**Toxoplasma gondii TGGT1_320740 – Transmembrane protein**

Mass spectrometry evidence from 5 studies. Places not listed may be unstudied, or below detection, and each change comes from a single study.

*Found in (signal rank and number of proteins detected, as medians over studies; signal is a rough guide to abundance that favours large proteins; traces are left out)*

* tachyzoites: rank 1000 of 4400 (3 studies, 990 to 1900)
* cultured cells: rank 880 of 2600 (1 study)

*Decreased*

* RON13 knock-down vs parental ΔKu80 strain [extracellular RH ΔKu80 Toxoplasma gondii tachyzoites harvested from human foreskin fibroblast cultures]: 5.4× (n=4)
* RNA-binding-deficient TgPRO mutant vs wild-type TgPRO, both at ambient 21% oxygen [Toxoplasma gondii tachyzoites (RH dKU80 background) complemented with TgPRO, grown in human fibroblasts and isolated]: 18× (n=3)
* RNA-binding-deficient TgPRO mutant vs wild-type TgPRO, both at reduced 1% oxygen [Toxoplasma gondii tachyzoites (RH dKU80 background) complemented with TgPRO, grown in human fibroblasts and isolated]: 18× (n=3)